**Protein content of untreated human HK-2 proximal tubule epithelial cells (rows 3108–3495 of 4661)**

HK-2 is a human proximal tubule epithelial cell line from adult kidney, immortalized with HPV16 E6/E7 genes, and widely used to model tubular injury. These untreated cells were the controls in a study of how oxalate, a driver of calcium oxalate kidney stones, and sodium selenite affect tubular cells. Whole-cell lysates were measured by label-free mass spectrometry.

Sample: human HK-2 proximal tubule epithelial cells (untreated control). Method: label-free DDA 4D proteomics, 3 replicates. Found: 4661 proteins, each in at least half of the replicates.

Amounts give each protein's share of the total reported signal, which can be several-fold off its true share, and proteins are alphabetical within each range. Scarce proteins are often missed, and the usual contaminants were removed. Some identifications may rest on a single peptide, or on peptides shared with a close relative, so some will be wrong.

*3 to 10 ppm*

| gene | description |
| --- | --- |
| AAR2 | Protein AAR2 homolog |
| ACTR1B | Beta-centractin |
| ADGRG1 | Adhesion G-protein coupled receptor G1 |
| ADISSP | Adipose-secreted signaling protein |
| AFF4 | AF4/FMR2 family member 4 |
| AGFG1 | Arf-GAP domain and FG repeat-containing protein 1 |
| AIFM2 | Ferroptosis suppressor protein 1 |
| AKAP8 | A-kinase anchor protein 8 |
| ALG1 | Chitobiosyldiphosphodolichol beta-mannosyltransferase |
| ALKBH5 | RNA demethylase ALKBH5 |
| ALKBH7 | Alpha-ketoglutarate-dependent dioxygenase alkB homolog 7, mitochondrial |
| ANAPC7 | Anaphase-promoting complex subunit 7 |
| ARFGAP3 | ADP-ribosylation factor GTPase-activating protein 3 |
| ARHGAP29 | Rho GTPase-activating protein 29 |
| ATG4B | Cysteine protease ATG4B |
| ATG5 | Autophagy protein 5 |
| ATP13A3 | Polyamine-transporting ATPase 13A3 |
| ATP1A4 | Sodium/potassium-transporting ATPase subunit alpha-4 |
| ATP2B2 | Plasma membrane calcium-transporting ATPase 2 |
| ATP2B3 | Plasma membrane calcium-transporting ATPase 3 |
| ATP5MF-PTCD1 | ATP5MF-PTCD1 readthrough |
| ATP6V0A1 | V-type proton ATPase 116 kDa subunit a 1 |
| ATP6V1H | V-type proton ATPase subunit H |
| ATXN2 | Ataxin-2 |
| B3GALNT1 | UDP-GalNAc:beta-1,3-N-acetylgalactosaminyltransferase 1 |
| BAK1 | Bcl-2 homologous antagonist/killer |
| BCAR1 | Breast cancer anti-estrogen resistance protein 1 |
| BCHE | Cholinesterase |
| BIRC5 | Baculoviral IAP repeat-containing protein 5 |
| BPNT1 | 3'(2'),5'-bisphosphate nucleotidase 1 |
| BRD3 | Bromodomain-containing protein 3 |
| BSDC1 | BSD domain-containing protein 1 |
| C17orf49 | chromosome 17 open reading frame 49 |
| C4BPA | C4b-binding protein alpha chain |
| CAAP1 | Caspase activity and apoptosis inhibitor 1 |
| CARS1 | Cysteine--tRNA ligase, cytoplasmic |
| CBLL1 | E3 ubiquitin-protein ligase Hakai |
| CBS | Cystathionine beta-synthase |
| CCDC178 | Coiled-coil domain-containing protein 178 |
| CCDC50 | Coiled-coil domain-containing protein 50 |
| CCM2 | Cerebral cavernous malformations 2 protein |
| CCNL1 | Cyclin-L1 |
| CD2BP2 | CD2 antigen cytoplasmic tail-binding protein 2 |
| CD55 | Complement decay-accelerating factor |
| CD58 | Lymphocyte function-associated antigen 3 |
| CDC40 | Pre-mRNA-processing factor 17 |
| CDH4 | Cadherin-4 |
| CDK5 | Cyclin-dependent kinase 5 |
| CDK5RAP1 | Mitochondrial tRNA methylthiotransferase CDK5RAP1 |
| CDK9 | Cyclin-dependent kinase 9 |
| CENPB | Major centromere autoantigen B |
| CFAP20 | Cilia- and flagella-associated protein 20 |
| CGAS | Cyclic GMP-AMP synthase |
| CHAF1A | Chromatin assembly factor 1 subunit A |
| CHD3 | Chromodomain-helicase-DNA-binding protein 3 |
| CLPB | Mitochondrial disaggregase |
| CLPTM1 | Putative lipid scramblase CLPTM1 |
| CLUH | Clustered mitochondria protein homolog |
| CNOT3 | CCR4-NOT transcription complex subunit 3 |
| COA4 | Cytochrome c oxidase assembly factor 4 homolog, mitochondrial |
| COASY | Bifunctional coenzyme A synthase |
| COL18A1 | Collagen alpha-1(XVIII) chain |
| COPG2 | Coatomer subunit gamma-2 |
| CPNE8 | Copine-8 |
| CPT2 | Carnitine O-palmitoyltransferase 2, mitochondrial |
| CRYZL1 | Quinone oxidoreductase-like protein 1 |
| CSK | Tyrosine-protein kinase CSK |
| CTSC | Dipeptidyl peptidase 1 |
| CUL4A | Cullin-4A |
| CUL4B | Cullin-4B |
| CWC15 | Spliceosome-associated protein CWC15 homolog |
| CYB561D2 | Transmembrane reductase CYB561D2 |
| CYBRD1 | Plasma membrane ascorbate-dependent reductase CYBRD1 |
| CYP27A1 | Sterol 26-hydroxylase, mitochondrial |
| CZIB | CXXC motif containing zinc binding protein |
| DCPS | m7GpppX diphosphatase |
| DCUN1D1 | DCN1-like protein 1 |
| DDX41 | Probable ATP-dependent RNA helicase DDX41 |
| DERA | Deoxyribose-phosphate aldolase |
| DHX16 | Pre-mRNA-splicing factor ATP-dependent RNA helicase DHX16 |
| DNAJB4 | DnaJ homolog subfamily B member 4 |
| DNMT1 | DNA (cytosine-5)-methyltransferase 1 |
| DOHH | Deoxyhypusine hydroxylase |
| DPP3 | Dipeptidyl peptidase 3 |
| DSEL | Dermatan-sulfate epimerase-like protein |
| DUSP23 | Dual specificity protein phosphatase 23 |
| DYNC1LI1 | Cytoplasmic dynein 1 light intermediate chain 1 |
| DYSF | Dysferlin |
| EFR3A | Protein EFR3 homolog A |
| EGLN1 | Egl nine homolog 1 |
| EHMT2 | Histone-lysine N-methyltransferase EHMT2 |
| EIF2B3 | Translation initiation factor eIF2B subunit gamma |
| EPB41L5 | Band 4.1-like protein 5 |
| EPS15 | Epidermal growth factor receptor substrate 15 |
| EPS8 | Epidermal growth factor receptor kinase substrate 8 |
| ERC2 | ERC protein 2 |
| ERGIC2 | Endoplasmic reticulum-Golgi intermediate compartment protein 2 |
| ESF1 | ESF1 homolog |
| EXOC2 | Exocyst complex component 2 |
| EXOSC6 | Exosome complex component MTR3 |
| EXOSC8 | Exosome complex component RRP43 |
| EXOSC9 | Exosome complex component RRP45 |
| F3 | Tissue factor |
| FAF1 | FAS-associated factor 1 |
| FAH | Fumarylacetoacetase |
| FAHD2A | Oxaloacetate tautomerase FAHD2A, mitochondrial |
| FAHD2B | Oxaloacetate tautomerase FAHD2B, mitochondrial |
| FAM136CP | family with sequence similarity 136 member A pseudogene |
| FAM210A | Protein FAM210A |
| FIBP | Acidic fibroblast growth factor intracellular-binding protein |
| FLII | Protein flightless-1 homolog |
| FOXK1 | Forkhead box protein K1 |
| FRG1CP | FSHD region gene 1 family member C, pseudogene |
| G6PC3 | Glucose-6-phosphatase 3 |
| GALK1 | Galactokinase |
| GDAP1 | Ganglioside-induced differentiation-associated protein 1 |
| GEMIN4 | Gem-associated protein 4 |
| GFAP | Glial fibrillary acidic protein |
| GFPT2 | Glutamine--fructose-6-phosphate aminotransferase [isomerizing] 2 |
| GIT1 | ARF GTPase-activating protein GIT1 |
| GLYR1 | Cytokine-like nuclear factor N-PAC |
| GMFB | Glia maturation factor beta |
| GNA11 | Guanine nucleotide-binding protein subunit alpha-11 |
| GNAL | Guanine nucleotide-binding protein G(olf) subunit alpha |
| GOLGA4 | Golgin subfamily A member 4 |
| GPKOW | G-patch domain and KOW motifs-containing protein |
| GPRC5C | G-protein coupled receptor family C group 5 member C |
| GRAMD2B | GRAM domain-containing protein 2B |
| GRIPAP1 | GRIP1-associated protein 1 |
| GTPBP6 | Putative GTP-binding protein 6 |
| GUF1 | Translation factor GUF1, mitochondrial |
| HAVCR1 | Hepatitis A virus cellular receptor 1 |
| HBS1L | HBS1-like protein |
| HDGFL2 | Hepatoma-derived growth factor-related protein 2 |
| HIF1AN | Hypoxia-inducible factor 1-alpha inhibitor |
| HK2 | Hexokinase-2 |
| HSPA12A | Heat shock 70 kDa protein 12A |
| HSPG2 | Basement membrane-specific heparan sulfate proteoglycan core protein |
| IMPA1 | Inositol monophosphatase 1 |
| IMPDH1 | Inosine-5'-monophosphate dehydrogenase 1 |
| INO80E | INO80 complex subunit E |
| INTS3 | Integrator complex subunit 3 |
| IRS2 | Insulin receptor substrate 2 |
| IST1 | IST1 homolog |
| IVNS1ABP | Influenza virus NS1A-binding protein |
| JUN | Transcription factor Jun |
| JUND | Transcription factor JunD |
| KANK2 | KN motif and ankyrin repeat domain-containing protein 2 |
| KHDRBS3 | KH domain-containing, RNA-binding, signal transduction-associated protein 3 |
| KIAA1522 |  |
| KIF2A | Kinesin-like protein KIF2A |
| KIF4A | Chromosome-associated kinesin KIF4A |
| KIFBP | KIF-binding protein |
| KLC4 | Kinesin light chain 4 |
| KRI1 | Protein KRI1 homolog |
| LAMA5 | Laminin subunit alpha-5 |
| LARS2 | Leucine--tRNA ligase, mitochondrial |
| LCP1 | Plastin-2 |
| LDAH | Lipid droplet-associated hydrolase |
| LHPP | Phospholysine phosphohistidine inorganic pyrophosphate phosphatase |
| LIN7B | Protein lin-7 homolog B |
| LLGL1 | Lethal(2) giant larvae protein homolog 1 |
| LMF2 | Lipase maturation factor 2 |
| LNPK | Endoplasmic reticulum junction formation protein lunapark |
| LOC100996643 | methylenetetrahydrofolate dehydrogenase (NADP+ dependent) 1 like pseudogene |
| LOX | Protein-lysine 6-oxidase |
| LPCAT1 | Lysophosphatidylcholine acyltransferase 1 |
| LRCH1 | Leucine-rich repeat and calponin homology domain-containing protein 1 |
| LRRC8E | Volume-regulated anion channel subunit LRRC8E |
| LRWD1 | Leucine-rich repeat and WD repeat-containing protein 1 |
| LUC7L | Putative RNA-binding protein Luc7-like 1 |
| MAGED2 | Melanoma-associated antigen D2 |
| MALT1 | Mucosa-associated lymphoid tissue lymphoma translocation protein 1 |
| MCL1 | Induced myeloid leukemia cell differentiation protein Mcl-1 |
| MED16 | Mediator of RNA polymerase II transcription subunit 16 |
| MEMO1 | Protein MEMO1 |
| METTL21A | Protein N-lysine methyltransferase METTL21A |
| MICAL2 | [F-actin]-monooxygenase MICAL2 |
| MIPEP | Mitochondrial intermediate peptidase |
| MLYCD | Malonyl-CoA decarboxylase, mitochondrial |
| MMS19 | MMS19 nucleotide excision repair protein homolog |
| MOB4 | MOB-like protein phocein |
| MORF4L1 | Mortality factor 4-like protein 1 |
| MOXD1 | DBH-like monooxygenase protein 1 |
| MRC2 | C-type mannose receptor 2 |
| MRPS15 | Small ribosomal subunit protein uS15m |
| MTA1 | Metastasis-associated protein MTA1 |
| MTFR1 | Mitochondrial fission regulator 1 |
| MTG1 | Mitochondrial ribosome-associated GTPase 1 |
| MTPAP | Poly(A) RNA polymerase, mitochondrial |
| MXRA7 | Matrix-remodeling-associated protein 7 |
| MYG1 | MYG1 exonuclease |
| MZT1 | Mitotic-spindle organizing protein 1 |
| NAPB | Beta-soluble NSF attachment protein |
| NARS2 | Asparaginyl-tRNA synthetase |
| NCAPD2 | Condensin complex subunit 1 |
| NCAPG | Condensin complex subunit 3 |
| NCOR2 | Nuclear receptor corepressor 2 |
| ND4 | NADH dehydrogenase subunit 4 |
| NDRG3 | Protein NDRG3 |
| NDUFAF7 | Protein arginine methyltransferase NDUFAF7, mitochondrial |
| NDUFV3 | NADH dehydrogenase [ubiquinone] flavoprotein 3, mitochondrial |
| NF2 | Merlin |
| NFKB1 | Nuclear factor NF-kappa-B p105 subunit |
| NFXL1 | NF-X1-type zinc finger protein NFXL1 |
| NGDN | Neuroguidin |
| NHERF1 | Na(+)/H(+) exchange regulatory cofactor NHE-RF1 |
| NID2 | Nidogen-2 |
| NKX2-4 | Homeobox protein Nkx-2.4 |
| NMD3 | 60S ribosomal export protein NMD3 |
| NOL10 | Nucleolar protein 10 |
| NOP9 | Nucleolar protein 9 |
| NOSIP | Nitric oxide synthase-interacting protein |
| NPR1 | Atrial natriuretic peptide receptor 1 |
| NRDC | Nardilysin |
| NT5C3A | Cytosolic 5'-nucleotidase 3A |
| NUCKS1 | Nuclear ubiquitous casein and cyclin-dependent kinase substrate 1 |
| NUDT1 | Oxidized purine nucleoside triphosphate hydrolase |
| NUDT16 | U8 snoRNA-decapping enzyme |
| NUP42 | Nucleoporin NUP42 |
| NUSAP1 | Nucleolar and spindle-associated protein 1 |
| OGA | Protein O-GlcNAcase |
| ORC5 | Origin recognition complex subunit 5 |
| OSBPL3 | Oxysterol-binding protein-related protein 3 |
| OSBPL9 | Oxysterol-binding protein-related protein 9 |
| PAK1 | Serine/threonine-protein kinase PAK 1 |
| PAK4 | Serine/threonine-protein kinase PAK 4 |
| PALS2 | Protein PALS2 |
| PARD3 | Partitioning defective 3 homolog |
| PARN | Poly(A)-specific ribonuclease PARN |
| PECR | Peroxisomal trans-2-enoyl-CoA reductase |
| PEG10 | Retrotransposon-derived protein PEG10 |
| PET117 | Protein PET117 homolog, mitochondrial |
| PHACTR4 | Phosphatase and actin regulator 4 |
| PHC2 | Polyhomeotic-like protein 2 |
| PHF10 | PHD finger protein 10 |
| PHLDB1 | Pleckstrin homology-like domain family B member 1 |
| PIN4 | Peptidyl-prolyl cis-trans isomerase NIMA-interacting 4 |
| PIP4K2B | Phosphatidylinositol 5-phosphate 4-kinase type-2 beta |
| PKMYT1 | Membrane-associated tyrosine- and threonine-specific cdc2-inhibitory kinase |
| PLK1 | Serine/threonine-protein kinase PLK1 |
| PNO1 | RNA-binding protein PNO1 |
| POLD1 | DNA polymerase delta catalytic subunit |
| POLD2 | DNA polymerase delta subunit 2 |
| POLR1A | DNA-directed RNA polymerase I subunit RPA1 |
| PPAN | Suppressor of SWI4 1 homolog |
| PPP1R10 | Serine/threonine-protein phosphatase 1 regulatory subunit 10 |
| PPP1R7 | Protein phosphatase 1 regulatory subunit 7 |
| PRC1 | Protein regulator of cytokinesis 1 |
| PRKCA | Protein kinase C alpha type |
| PRNP | prion protein |
| PROCR | Endothelial protein C receptor |
| PRORP | Mitochondrial ribonuclease P catalytic subunit |
| PTDSS1 | Phosphatidylserine synthase 1 |
| PTGFRN | Prostaglandin F2 receptor negative regulator |
| PTPA | Serine/threonine-protein phosphatase 2A activator |
| PTPMT1 | Phosphatidylglycerophosphatase and protein-tyrosine phosphatase 1 |
| PTPRK | Receptor-type tyrosine-protein phosphatase kappa |
| PUSL1 | tRNA pseudouridine synthase-like 1 |
| PYM1 | Partner of Y14 and mago |
| PYURF | Protein preY, mitochondrial |
| QPCTL | Glutaminyl-peptide cyclotransferase-like protein |
| RAB12 | Ras-related protein Rab-12 |
| RAB32 | Ras-related protein Rab-32 |
| RAB3GAP1 | Rab3 GTPase-activating protein catalytic subunit |
| RAC3 | Ras-related C3 botulinum toxin substrate 3 |
| RAD23A | UV excision repair protein RAD23 homolog A |
| RBBP5 | Retinoblastoma-binding protein 5 |
| RBM26 | RNA-binding protein 26 |
| RBM5 | RNA-binding protein 5 |
| RBPJ | Recombining binding protein suppressor of hairless |
| RCE1 | CAAX prenyl protease 2 |
| REEP3 | Receptor expression-enhancing protein 3 |
| REEP4 | Receptor expression-enhancing protein 4 |
| RETREG2 | Reticulophagy regulator 2 |
| RFTN1 | Raftlin |
| RGPD3 | RanBP2-like and GRIP domain-containing protein 3 |
| RGPD4 | RanBP2-like and GRIP domain-containing protein 4 |
| RING1 | E3 ubiquitin-protein ligase RING1 |
| RPF1 | Ribosome production factor 1 |
| RPIA | Ribose-5-phosphate isomerase |
| RPRD1A | Regulation of nuclear pre-mRNA domain-containing protein 1A |
| RPS6KA1 | Ribosomal protein S6 kinase alpha-1 |
| RPS6KA2 | Ribosomal protein S6 kinase alpha-2 |
| RRP7A | Ribosomal RNA-processing protein 7 homolog A |
| RRP8 | Ribosomal RNA-processing protein 8 |
| RSRC1 | Serine/Arginine-related protein 53 |
| SAA2 | Serum amyloid A-2 protein |
| SAP30 | Histone deacetylase complex subunit SAP30 |
| SCAF1 | Splicing factor, arginine/serine-rich 19 |
| SEC23IP | SEC23-interacting protein |
| SETD1A | Histone-lysine N-methyltransferase SETD1A |
| SFT2D1 | Vesicle transport protein SFT2A |
| SFT2D3 | Vesicle transport protein SFT2C |
| SH3BP1 | SH3 domain-binding protein 1 |
| SH3GLB2 | Endophilin-B2 |
| SIPA1L3 | Signal-induced proliferation-associated 1-like protein 3 |
| SLC12A7 | Solute carrier family 12 member 7 |
| SLC25A18 | Mitochondrial glutamate carrier 2 |
| SLC25A40 | Mitochondrial glutathione transporter SLC25A40 |
| SLC26A2 | Sulfate transporter |
| SLC2A14 | Solute carrier family 2, facilitated glucose transporter member 14 |
| SLC30A9 | Proton-coupled zinc antiporter SLC30A9, mitochondrial |
| SLC35F2 | Solute carrier family 35 member F2 |
| SLC39A10 | Zinc transporter ZIP10 |
| SLC4A1AP | Kanadaptin |
| SLC4A2 | Anion exchange protein 2 |
| SMARCD1 | SWI/SNF-related matrix-associated actin-dependent regulator of chromatin subfamily D member 1 |
| SMCHD1 | Structural maintenance of chromosomes flexible hinge domain-containing protein 1 |
| SMG9 | Nonsense-mediated mRNA decay factor SMG9 |
| SMTN | Smoothelin |
| SNAPIN | SNARE-associated protein Snapin |
| SNX17 | Sorting nexin-17 |
| SPC24 | Kinetochore protein Spc24 |
| SPC25 | Kinetochore protein Spc25 |
| SPIN3 | Spindlin-3 |
| SPINT2 | Kunitz-type protease inhibitor 2 |
| SPOUT1 | 28S rRNA (uridine-N(3))-methyltransferase |
| SRI | Sorcin |
| STAG3 | Cohesin subunit SA-3 |
| STAU2 | Double-stranded RNA-binding protein Staufen homolog 2 |
| STEAP3 | Metalloreductase STEAP3 |
| STK39 | STE20/SPS1-related proline-alanine-rich protein kinase |
| STRIP1 | Striatin-interacting protein 1 |
| STX8 | Syntaxin-8 |
| SUMF1 | Formylglycine-generating enzyme |
| TAOK1 | Serine/threonine-protein kinase TAO1 |
| TASOR | Protein TASOR |
| TBC1D2 | TBC1 domain family member 2A |
| TCIRG1 | V-type proton ATPase 116 kDa subunit a 3 |
| TEX48 | Testis-expressed protein 48 |
| TIGAR | Fructose-2,6-bisphosphatase TIGAR |
| TIMM8B | Mitochondrial import inner membrane translocase subunit Tim8 B |
| TJP2 | Tight junction protein 2 |
| TMBIM1 | Protein lifeguard 3 |
| TMEM132A | Transmembrane protein 132A |
| TMEM222 | Transmembrane protein 222 |
| TMEM243 | Transmembrane protein 243 |
| TMEM30A | Cell cycle control protein 50A |
| TMEM51 | Transmembrane protein 51 |
| TMEM65 | Transmembrane protein 65 |
| TMEM70 | Transmembrane protein 70, mitochondrial |
| TMTC3 | Protein O-mannosyl-transferase TMTC3 |
| TNFRSF10B | Tumor necrosis factor receptor superfamily member 10B |
| TNPO2 | Transportin-2 |
| TNPO3 | Transportin-3 |
| TNS3 | Tensin-3 |
| TOM1 | Target of Myb1 membrane trafficking protein |
| TOP2B | DNA topoisomerase 2-beta |
| TPD52L1 | Tumor protein D53 |
| TPST1 | Protein-tyrosine sulfotransferase 1 |
| TRABD | TraB domain-containing protein |
| TRIP13 | Pachytene checkpoint protein 2 homolog |
| TRNT1 | CCA tRNA nucleotidyltransferase 1, mitochondrial |
| TSPAN6 | Tetraspanin-6 |
| TSSC4 | U5 small nuclear ribonucleoprotein TSSC4 |
| TUBG1 | Tubulin gamma-1 chain |
| TUBG2 | Tubulin gamma-2 chain |
| TUBGCP2 | Gamma-tubulin complex component 2 |
| TWSG1 | Twisted gastrulation protein homolog 1 |
| TXNL4A | Thioredoxin-like protein 4A |
| UBA3 | NEDD8-activating enzyme E1 catalytic subunit |
| UBE2E1 | Ubiquitin-conjugating enzyme E2 E1 |
| UBE2NL | Putative ubiquitin-conjugating enzyme E2 N-like |
| UBE4A | Ubiquitin conjugation factor E4 A |
| UBFD1 | Ubiquitin domain-containing protein UBFD1 |
| UBP1 | Upstream-binding protein 1 |
| UBR4 | E3 ubiquitin-protein ligase UBR4 |
| UCK2 | Uridine-cytidine kinase 2 |
| UFSP2 | Ufm1-specific protease 2 |
| UPF2 | Regulator of nonsense transcripts 2 |
| UPP1 | Uridine phosphorylase 1 |
| USF1 | Upstream stimulatory factor 1 |
| USP9X | Ubiquitin carboxyl-terminal hydrolase 9X |
| UTP14C | U3 small nucleolar RNA-associated protein 14 homolog C |
| UTP6 | U3 small nucleolar RNA-associated protein 6 homolog |
| VAMP4 | Vesicle-associated membrane protein 4 |
| VANGL1 | Vang-like protein 1 |
| VIRMA | Protein virilizer homolog |
| VMP1 | Vacuole membrane protein 1 |
| WDHD1 | WD repeat and HMG-box DNA-binding protein 1 |
| WTAP | Pre-mRNA-splicing regulator WTAP |
| XPNPEP3 | Xaa-Pro aminopeptidase 3 |
| ZC3H15 | Zinc finger CCCH domain-containing protein 15 |
| ZC3HC1 | Zinc finger C3HC-type protein 1 |
| ZMYM3 | Zinc finger MYM-type protein 3 |
| ZNF384 | Zinc finger protein 384 |
| ZNRD2 | Protein ZNRD2 |